V5I484 Putative intracellular cholesterol transport, Ixodes ricinus

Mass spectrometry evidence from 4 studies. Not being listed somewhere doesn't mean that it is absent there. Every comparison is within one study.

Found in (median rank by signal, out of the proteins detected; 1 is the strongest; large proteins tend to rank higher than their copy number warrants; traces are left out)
midgut  #200 of 810 (4 studies, 110 to 280)

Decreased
two days of feeding vs unfed [midgut of Ixodes ricinus nymphs]: 2.4-fold (n=3)
fully fed vs unfed [midgut of Ixodes ricinus nymphs]: quantified only in unfed (n=3)